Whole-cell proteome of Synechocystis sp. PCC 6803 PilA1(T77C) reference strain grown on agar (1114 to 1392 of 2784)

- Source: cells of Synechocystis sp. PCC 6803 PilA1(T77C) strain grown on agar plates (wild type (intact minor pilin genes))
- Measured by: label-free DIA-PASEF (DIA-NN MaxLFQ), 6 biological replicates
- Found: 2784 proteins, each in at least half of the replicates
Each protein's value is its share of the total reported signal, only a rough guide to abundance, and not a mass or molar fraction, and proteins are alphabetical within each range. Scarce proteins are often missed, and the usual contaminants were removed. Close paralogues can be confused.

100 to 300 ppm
Id,Description
accD,Acetyl-coenzyme A carboxylase carboxyl transferase subunit beta
aroE,Shikimate dehydrogenase (NADP(+))
cbiX,Sirohydrochlorin cobaltochelatase
chr1_280681,
chr1_7665,
cpcE,Phycocyanobilin lyase subunit alpha
dtd3,D-aminoacyl-tRNA deacylase
era,GTPase Era
ftsH1,ATP-dependent zinc metalloprotease FtsH 1
fur,Ferric uptake regulation protein
gcvP,Glycine dehydrogenase (decarboxylating)
hemJ,Protoporphyrinogen IX oxidase
ispH,4-hydroxy-3-methylbut-2-enyl diphosphate reductase
kaiA,Circadian clock oscillator protein KaiA
murC,UDP-N-acetylmuramate--L-alanine ligase
ndhB,NAD(P)H-quinone oxidoreductase subunit 2
nifJ,Putative pyruvate-flavodoxin oxidoreductase
pacS,Probable copper-transporting ATPase PacS
pfkA2,ATP-dependent 6-phosphofructokinase 2
prmA,Ribosomal protein L11 methyltransferase
psysa_6401,
purF,Amidophosphoribosyltransferase
purK,N5-carboxyaminoimidazole ribonucleotide synthase
purT,Formate-dependent phosphoribosylglycinamide formyltransferase
pyrB,Aspartate carbamoyltransferase catalytic subunit
pyrD,Dihydroorotate dehydrogenase (quinone)
rnhA,Ribonuclease HI
secF,Protein translocase subunit SecF
sll0021,
sll0066,Sll0066 protein
sll0086,Putative arsenical pump-driving ATPase
sll0162,Sll0162 protein
sll0243,Sll0243 protein
sll0268,Sll0268 protein
sll0410,Putative esterase sll0410
sll0415,Uncharacterized ABC transporter ATP-binding protein sll0415
sll0485,NarL subfamily
sll0507,
sll0572,Sll0572 protein
sll0606,Sll0606 protein
sll0626,
sll0645,Sll0645 protein
sll0649,OmpR subfamily
sll0740,Sll0740 protein
sll0828,Putative amidase
sll0829,Uncharacterized methyltransferase sll0829
sll0905,Nucleoside triphosphate pyrophosphatase
sll0933,Sll0933 protein
sll1039,Sll1039 protein
sll1062,Sll1062 protein
sll1072,Sll1072 protein
sll1135,Sll1135 protein
sll1217,Sll1217 protein
sll1232,Sll1232 protein
sll1273,Sll1273 protein
sll1290,Uncharacterized ribonuclease sll1290
sll1532,Sll1532 protein
sll1612,
sll1699,Extracellular solute-binding protein
sll1770,Uncharacterized protein sll1770
sll1871,Circadian input-output histidine kinase CikA
sll1938,Sll1938 protein
sll7044,Sll7044 protein
sll7089,CRISPR-associated RAMP Cmr3
sll7090,Uncharacterized protein
slr0007,Slr0007 protein
slr0108,Slr0108 protein
slr0162,
slr0207,gluconokinase
slr0251,ABC transporter
slr0427,CinA-like protein
slr0613,Slr0613 protein
slr0680,Slr0680 protein
slr0842,Slr0842 protein
slr0845,Slr0845 protein
slr0882,Slr0882 protein
slr1053,Slr1053 protein
slr1063,Slr1063 protein
slr1100,Slr1100 protein
slr1102,Slr1102 protein
slr1109,
slr1177,Slr1177 protein
slr1195,Slr1195 protein
slr1243,Slr1243 protein
slr1249,
slr1266,Slr1266 protein
slr1378,Slr1378 protein
slr1410,Uncharacterized WD repeat-containing protein slr1410
slr1435,
slr1507,Slr1507 protein
slr1563,Probable ketoamine kinase slr1563
slr1577,Slr1577 protein
slr1668,Slr1668 protein
slr1742,
slr1772,Slr1772 protein
slr1778,Slr1778 protein
slr1813,Slr1813 protein
slr1865,Slr1865 protein
slr1897,
slr1916,Esterase
slr1931,Slr1931 protein
slr2047,PhoH-like protein
slr2060,Slr2060 protein
slr2143,
slr6100,Slr6100 protein
ssl0105,
ssl0241,
ssr1258,UPF0150 protein ssr1258
ssr1698,Ssr1698 protein
ssr2554,Ssr2554 protein
stpA,Glucosylglycerol-phosphate phosphatase
trpC,Indole-3-glycerol phosphate synthase
tyrS,Tyrosine--tRNA ligase
ureG,Urease accessory protein UreG

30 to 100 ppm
Id,Protein name
acsF2,Magnesium-protoporphyrin IX monomethyl ester [oxidative] cyclase 2
arsI2,Arsenate reductase ArsI2
bioU,(S)-8-amino-7-oxononanoate synthase BioU
chr1_114270,
chr1_123830,
chr1_162383,
chr1_205934,
chr1_250850,
chr1_282265,
chr1_8011,
coaE,Dephospho-CoA kinase
cysE,Serine acetyltransferase
cysH,Phosphoadenosine 5'-phosphosulfate reductase
fabZ,3-hydroxyacyl-[acyl-carrier-protein] dehydratase FabZ
fmt,Methionyl-tRNA formyltransferase
fumC,Fumarate hydratase class II
gmhA,Phosphoheptose isomerase
hisS,Histidine--tRNA ligase
icfG,Protein IcfG
ispE,4-diphosphocytidyl-2-C-methyl-D-erythritol kinase
kaiB3,Circadian clock protein KaiB3
kdpD,Putative sensor protein KdpD
lepB2,Probable signal peptidase I-2
ligA,DNA ligase
lpxC,UDP-3-O-acyl-N-acetylglucosamine deacetylase
MgdE,Monoglucosyldiacylglycerol epimerase
moaC/mobA,Molybdenum cofactor biosynthesis bifunctional protein
parC,DNA topoisomerase 4 subunit A
psb34,Photosystem II assembly protein Psb34
pyrC',Probable dihydroorotase-like protein
pyrF,Orotidine 5'-phosphate decarboxylase
queA,S-adenosylmethionine:tRNA ribosyltransferase-isomerase
rpaA,DNA-binding dual master transcriptional regulator RpaA
rsmH,Ribosomal RNA small subunit methyltransferase H
sll0007,Sll0007 protein
sll0027,
sll0044,Sll0044 protein
sll0069,Sll0069 protein
sll0096,Sll0096 protein
sll0147,Sll0147 protein
sll0157,Sll0157 protein
sll0182,Uncharacterized ABC transporter ATP-binding protein sll0182
sll0195,ATP-dependent proteinase BsgA
sll0221,
sll0236,Sll0236 protein
sll0283,Sll0283 protein
sll0376,Sll0376 protein
sll0412,UPF0754 thylakoid membrane protein sll0412
sll0418,"2-methyl-6-phytyl-1,4-hydroquinone methyltransferase"
sll0441,Sll0441 protein
sll0497,Sll0497 protein
sll0528,Putative zinc metalloprotease sll0528
sll0661,
sll0672,Cation-transporting ATPase E1-E2 ATPase
sll0752,Sll0752 protein
sll0756,Sll0756 protein
sll0816,Uncharacterized oxidoreductase sll0816
sll0827,Sll0827 protein
sll0860,Sll0860 protein
sll0873,Carboxyaminopropylagmatine decarboxylase
sll0895,
sll0915,
sll1002,
sll1036,Sll1036 protein
sll1107,Sll1107 protein
sll1124,histidine kinase
sll1222,Sll1222 protein
sll1247,Uncharacterized protein sll1247
sll1251,Sll1251 protein
sll1286,Sll1286 protein
sll1289,Sll1289 protein
sll1330,OmpR subfamily
sll1446,Sll1446 protein
sll1481,Sll1481 protein
sll1538,
sll1584,Sll1584 protein
sll1675,Sll1675 protein
sll1734,Sll1734 protein
sll1833,
sll1835,Sll1835 protein
sll1879,Ycf55-like protein
sll1897,Sll1897 protein
sll1913,Sll1913 protein
sll1927,ABC transporter
sll5048,Sll5048 protein
sll5079,Sll5079 protein
sll6060,Sll6060 protein
sll6093,ParA family chromosome partitioning protein
slr0051,
slr0060,Slr0060 protein
slr0065,Slr0065 protein
slr0109,Slr0109 protein
slr0191,
slr0209,Slr0209 protein
slr0210,histidine kinase
slr0216,
slr0260,
slr0267,Ribosome biogenesis GTPase A
slr0329,
slr0416,Slr0416 protein
slr0439,Slr0439 protein
slr0480,
slr0493,
slr0545,Auxin-induced protein
slr0589,Slr0589 protein
slr0682,Histidinol dehydrogenase homolog
slr0689,Slr0689 protein
slr0698,Slr0698 protein
slr0723,Slr0723 protein
slr0765,Slr0765 protein
slr0773,Slr0773 protein
slr0818,Slr0818 protein
slr0852,Slr0852 protein
slr0890,Slr0890 protein
slr0918,Methionine aminopeptidase A
slr0948,Slr0948 protein
slr0953,sucrose-phosphate phosphatase
slr0959,Slr0959 protein
slr0983,
slr1035,Slr1035 protein
slr1098,Slr1098 protein
slr1122,Slr1122 protein
slr1196,Slr1196 protein
slr1200,
slr1201,Slr1201 protein
slr1203,Slr1203 protein
slr1218,Slr1218 protein
slr1224,
slr1236,Slr1236 protein
slr1248,
slr1263,Slr1263 protein
slr1270,Slr1270 protein
slr1324,histidine kinase
slr1331,
slr1393,histidine kinase
slr1409,WD repeat-containing protein slr1409
slr1464,UPF0026 protein slr1464
slr1472,Slr1472 protein
slr1570,Slr1570 protein
slr1572,Slr1572 protein
slr1651,
slr1653,
slr1721,Slr1721 protein
slr1724,Slr1724 protein
slr1819,Uncharacterized protein slr1819
slr1837,OmpR subfamily
slr1847,Nucleoid-associated protein slr1847
slr1881,
slr1977,Slr1977 protein
slr2084,Slr2084 protein
slr2099,histidine kinase
slr2105,Slr2105 protein
slr2125,Slr2125 protein
slr2141,Methylenetetrahydrofolate reductase
slr7012,Slr7012 protein
slr7061,CRISPR-associated protein TM1812
slr7094,Slr7094 protein
ssl0410,Ssl0410 protein
ssl1377,
ssl2148,Ssl2148 protein
ssl3549,Ssl3549 protein
ssr0692,Ssr0692 protein
ssr2781,Ssr2781 protein
ubiX,Flavin prenyltransferase UbiX
uppS,Isoprenyl transferase